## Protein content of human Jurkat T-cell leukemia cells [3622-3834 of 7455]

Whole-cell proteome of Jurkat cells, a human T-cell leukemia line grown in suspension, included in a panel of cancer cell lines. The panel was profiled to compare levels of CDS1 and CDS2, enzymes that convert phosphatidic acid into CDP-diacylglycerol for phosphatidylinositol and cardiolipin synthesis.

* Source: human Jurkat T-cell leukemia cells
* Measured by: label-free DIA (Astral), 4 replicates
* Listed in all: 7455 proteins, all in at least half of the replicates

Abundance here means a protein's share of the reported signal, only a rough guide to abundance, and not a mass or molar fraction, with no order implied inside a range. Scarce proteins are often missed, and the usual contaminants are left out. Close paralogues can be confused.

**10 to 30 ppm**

| gene | protein name |
| --- | --- |
| ABHD11 | sn-1-specific diacylglycerol lipase ABHD11 |
| ADGRE5 | Adhesion G protein-coupled receptor E5 |
| AGO2 | Protein argonaute-2 |
| AGPAT5 | 1-acyl-sn-glycerol-3-phosphate acyltransferase epsilon |
| AHCYL2 | Adenosylhomocysteinase 3 |
| AIF1L | Allograft inflammatory factor 1-like |
| AK3 | GTP:AMP phosphotransferase AK3, mitochondrial |
| ALDH1B1 | Aldehyde dehydrogenase X, mitochondrial |
| ALG9 | Alpha-1,2-mannosyltransferase ALG9 |
| AMFR | E3 ubiquitin-protein ligase AMFR |
| ANKH | Mineralization regulator ANKH |
| ANKHD1 | Ankyrin repeat and KH domain-containing protein 1 |
| ANO6 | Anoctamin-6 |
| AP2B1 | AP-2 complex subunit beta |
| ARHGAP25 | Rho GTPase-activating protein 25 |
| ARMCX3 | Armadillo repeat-containing X-linked protein 3 |
| ASCC2 | Activating signal cointegrator 1 complex subunit 2 |
| ATAD1 | Outer mitochondrial transmembrane helix translocase |
| ATP6V0A2 | V-type proton ATPase 116 kDa subunit a 2 |
| ATP6V1F | V-type proton ATPase subunit F |
| BCKDHB | 2-oxoisovalerate dehydrogenase subunit beta, mitochondrial |
| BOD1L1 | Biorientation of chromosomes in cell division protein 1-like 1 |
| BOLA3 | BolA-like protein 3 |
| CBL | E3 ubiquitin-protein ligase CBL |
| CCDC9 | Coiled-coil domain-containing protein 9 |
| CCNH | Cyclin-H |
| CCZ1B/CCZ1 | Vacuolar fusion protein CCZ1 homolog B |
| CDC20 | Cell division cycle protein 20 homolog |
| CDCA5 | Sororin |
| CDCA7L | Cell division cycle-associated 7-like protein |
| CENPB | Major centromere autoantigen B |
| CEP170 | Centrosomal protein of 170 kDa |
| CEP43 | Centrosomal protein 43 |
| CERS6 | Ceramide synthase 6 |
| CHD3 | Chromodomain-helicase-DNA-binding protein 3 |
| CHID1 | Chitinase domain-containing protein 1 |
| CMTR1 | Cap-specific mRNA (nucleoside-2'-O-)-methyltransferase 1 |
| COG8 | Conserved oligomeric Golgi complex subunit 8 |
| CPSF4 | Cleavage and polyadenylation specificity factor subunit 4 |
| CTNNA1 | Catenin alpha-1 |
| CYP51A1 | Lanosterol 14-alpha demethylase |
| DDB2 | DNA damage-binding protein 2 |
| DDX55 | ATP-dependent RNA helicase DDX55 |
| DGUOK | Deoxyguanosine kinase, mitochondrial |
| DHX38 | Pre-mRNA-splicing factor ATP-dependent RNA helicase PRP16 |
| DIAPH3 | Protein diaphanous homolog 3 |
| DNAJB14 | DnaJ homolog subfamily B member 14 |
| DNM3 | Dynamin-3 |
| DNTTIP1 | Deoxynucleotidyltransferase terminal-interacting protein 1 |
| DTWD2 | tRNA-uridine aminocarboxypropyltransferase 2 |
| DUS2 | tRNA-dihydrouridine(20) synthase [NAD(P)+]-like |
| DYNLRB1 | Dynein light chain roadblock-type 1 |
| EBAG9 | Receptor-binding cancer antigen expressed on SiSo cells |
| EEF1AKMT4/EEF1AKMT4-ECE2 | EEF1A lysine methyltransferase 4 |
| EFNA1 | Ephrin-A1 |
| ELF1 | ETS-related transcription factor Elf-1 |
| ELOA | Elongin-A |
| EPS15 | Epidermal growth factor receptor substrate 15 |
| ERBIN | Erbin |
| EXOC7 | Exocyst complex component 7 |
| FADS1 | Acyl-CoA (8-3)-desaturase |
| FAM120B | Constitutive coactivator of peroxisome proliferator-activated receptor gamma |
| FPGS | Folylpolyglutamate synthase, mitochondrial |
| FUCA1 | Tissue alpha-L-fucosidase |
| GALNT2 | Polypeptide N-acetylgalactosaminyltransferase 2 |
| GCAT | 2-amino-3-ketobutyrate coenzyme A ligase, mitochondrial |
| GCC2 | GRIP and coiled-coil domain-containing protein 2 |
| GGA3 | ADP-ribosylation factor-binding protein GGA3 |
| GPAA1 | GPI-anchor transamidase component GPAA1 |
| GRN | Progranulin |
| GSTZ1 | Maleylacetoacetate isomerase |
| HAUS3 | HAUS augmin-like complex subunit 3 |
| HLA-G | HLA class I histocompatibility antigen, alpha chain G |
| HMGN2 | Non-histone chromosomal protein HMG-17 |
| HMMR | Hyaluronan mediated motility receptor |
| HSF1 | Heat shock factor protein 1 |
| IBA57 | Iron-sulfur cluster assembly factor IBA57, mitochondrial |
| IDH3G | Isocitrate dehydrogenase [NAD] subunit gamma, mitochondrial |
| IPO8 | Importin-8 |
| ITSN2 | Intersectin-2 |
| KDSR | 3-ketodihydrosphingosine reductase |
| KIDINS220 | Kinase D-interacting substrate of 220 kDa |
| KIFBP | KIF-binding protein |
| KLC2 | Kinesin light chain 2 |
| KLF16 | Krueppel-like factor 16 |
| LCLAT1 | Lysocardiolipin acyltransferase 1 |
| LEMD3 | Inner nuclear membrane protein Man1 |
| LPCAT3 | Lysophospholipid acyltransferase 5 |
| LRRK1 | Leucine-rich repeat serine/threonine-protein kinase 1 |
| LSM14B | Protein LSM14 homolog B |
| LTV1 | Protein LTV1 homolog |
| LYRM4 | LYR motif-containing protein 4 |
| MAEA | E3 ubiquitin-protein transferase MAEA |
| MAN2A1 | Alpha-mannosidase 2 |
| MAP4K1 | Mitogen-activated protein kinase kinase kinase kinase 1 |
| MBD4 | Methyl-CpG-binding domain protein 4 |
| MCM3AP | Germinal-center associated nuclear protein |
| MED15 | Mediator of RNA polymerase II transcription subunit 15 |
| MED20 | Mediator of RNA polymerase II transcription subunit 20 |
| MED8 | Mediator of RNA polymerase II transcription subunit 8 |
| MLLT1 | Protein ENL |
| MPG | DNA-3-methyladenine glycosylase |
| MRPL50 | Large ribosomal subunit protein mL50 |
| MTR | Methionine synthase |
| NACC1 | Nucleus accumbens-associated protein 1 |
| NBEAL2 | Neurobeachin-like protein 2 |
| NCEH1 | Neutral cholesterol ester hydrolase 1 |
| NDUFA3 | NADH dehydrogenase [ubiquinone] 1 alpha subcomplex subunit 3 |
| NDUFAF3 | NADH dehydrogenase [ubiquinone] 1 alpha subcomplex assembly factor 3 |
| NDUFB9 | NADH dehydrogenase [ubiquinone] 1 beta subcomplex subunit 9 |
| NDUFS4 | NADH dehydrogenase [ubiquinone] iron-sulfur protein 4, mitochondrial |
| NOP9 | Nucleolar protein 9 |
| NOTCH3 | Neurogenic locus notch homolog protein 3 |
| NTHL1 | Endonuclease III-like protein 1 |
| NUDT4/NUDT4B | Diphosphoinositol polyphosphate phosphohydrolase 2 |
| NUMB | Protein numb homolog |
| OPLAH | 5-oxoprolinase |
| ORC4 | Origin recognition complex subunit 4 |
| ORC5 | Origin recognition complex subunit 5 |
| PALLD | Palladin |
| PAPOLA | Poly(A) polymerase alpha |
| PAPOLG | Poly(A) polymerase gamma |
| PARVG | Gamma-parvin |
| PASK | PAS domain-containing serine/threonine-protein kinase |
| PBXIP1 | Pre-B-cell leukemia transcription factor-interacting protein 1 |
| PCIF1 | mRNA (2'-O-methyladenosine-N(6)-)-methyltransferase |
| PCLAF | PCNA-associated factor |
| PDE3B | cGMP-inhibited 3',5'-cyclic phosphodiesterase 3B |
| PFDN5 | Prefoldin subunit 5 |
| PICALM | Phosphatidylinositol-binding clathrin assembly protein |
| PLD3 | 5'-3' exonuclease PLD3 |
| PLEKHA1 | Pleckstrin homology domain-containing family A member 1 |
| PLEKHF1 | Pleckstrin homology domain-containing family F member 1 |
| POLE | DNA polymerase epsilon catalytic subunit A |
| POLR2I | DNA-directed RNA polymerase II subunit RPB9 |
| PPFIA3 | Liprin-alpha-3 |
| PPP1R9B | Neurabin-2 |
| PPP3R1 | Calcineurin subunit B type 1 |
| PPP4R2 | Serine/threonine-protein phosphatase 4 regulatory subunit 2 |
| PRC1 | Protein regulator of cytokinesis 1 |
| PREPL | Prolyl endopeptidase-like |
| PRKAR2B | cAMP-dependent protein kinase type II-beta regulatory subunit |
| PYGM | Glycogen phosphorylase, muscle form |
| QKI | KH domain-containing RNA-binding protein QKI |
| RAB4B | Ras-related protein Rab-4B |
| RABEP1 | Rab GTPase-binding effector protein 1 |
| RALBP1 | RalA-binding protein 1 |
| RASA1 | Ras GTPase-activating protein 1 |
| RASGRP1 | RAS guanyl-releasing protein 1 |
| RBM41 | RNA-binding protein 41 |
| RBPJ | Recombining binding protein suppressor of hairless |
| RNF123 | E3 ubiquitin-protein ligase RNF123 |
| RPP14 | Ribonuclease P protein subunit p14 |
| RPRD2 | Regulation of nuclear pre-mRNA domain-containing protein 2 |
| SAMD1 | Sterile alpha motif domain-containing protein 1 |
| SBNO1 | Protein strawberry notch homolog 1 |
| SCAF1 | Splicing factor, arginine/serine-rich 19 |
| SCO2 | Protein SCO2 homolog, mitochondrial |
| SDCBP | Syntenin-1 |
| SEC24A | Protein transport protein Sec24A |
| SF3B5 | Splicing factor 3B subunit 5 |
| SIPA1 | Signal-induced proliferation-associated protein 1 |
| SLC12A2 | Solute carrier family 12 member 2 |
| SLC27A4 | Long-chain fatty acid transport protein 4 |
| SLC35F2 | Solute carrier family 35 member F2 |
| SLC38A2 | Sodium-coupled neutral amino acid symporter 2 |
| SLC38A5 | Sodium-coupled neutral amino acid transporter 5 |
| SLC43A3 | Equilibrative nucleobase transporter 1 |
| SLIT1 | Slit homolog 1 protein |
| SMIM12 | Small integral membrane protein 12 |
| SNX17 | Sorting nexin-17 |
| SPART | Spartin |
| SRBD1 | S1 RNA-binding domain-containing protein 1 |
| SRF | Serum response factor |
| SRFBP1 | Serum response factor-binding protein 1 |
| STAT5A/STAT5B | Signal transducer and activator of transcription 5A |
| STRN4 | Striatin-4 |
| STX17 | Syntaxin-17 |
| SUDS3 | Sin3 histone deacetylase corepressor complex component SDS3 |
| SUGP2 | SURP and G-patch domain-containing protein 2 |
| SYNE3 | Nesprin-3 |
| TAF5 | Transcription initiation factor TFIID subunit 5 |
| TARBP2 | RISC-loading complex subunit TARBP2 |
| TBC1D10A | TBC1 domain family member 10A |
| TDRKH | Tudor and KH domain-containing protein |
| TLK2 | Serine/threonine-protein kinase tousled-like 2 |
| TMEM41A | Transmembrane protein 41A |
| TMF1 | TATA element modulatory factor |
| TRAFD1 | TRAF-type zinc finger domain-containing protein 1 |
| TRMT5 | tRNA (guanine(37)-N(1))-methyltransferase |
| TRMU | Mitochondrial tRNA-specific 2-thiouridylase 1 |
| TRRAP | Transformation/transcription domain-associated protein |
| TTC19 | Tetratricopeptide repeat protein 19, mitochondrial |
| TTI2 | TELO2-interacting protein 2 |
| TUBGCP3 | Gamma-tubulin complex component 3 |
| UBE2G1 | Ubiquitin-conjugating enzyme E2 G1 |
| UCK1 | Uridine-cytidine kinase 1 |
| UPF2 | Regulator of nonsense transcripts 2 |
| UQCC1 | Ubiquinol-cytochrome c reductase complex assembly factor 1 |
| USE1 | Vesicle transport protein USE1 |
| VPS18 | Vacuolar protein sorting-associated protein 18 homolog |
| VPS72 | Vacuolar protein sorting-associated protein 72 homolog |
| VTI1A | Vesicle transport through interaction with t-SNAREs homolog 1A |
| WARS2 | Tryptophan--tRNA ligase, mitochondrial |
| WDR76 | WD repeat-containing protein 76 |
| WDR89 | WD repeat-containing protein 89 |
| XPO4 | Exportin-4 |
| YEATS4 | YEATS domain-containing protein 4 |
| YIPF1 | Protein YIPF1 |
| YIPF3 | Protein YIPF3 |
| ZC3H8 | Zinc finger CCCH domain-containing protein 8 |
| ZNF830 | Zinc finger protein 830 |
| ZNG1A/ZNG1B | Zinc-regulated GTPase metalloprotein activator 1A |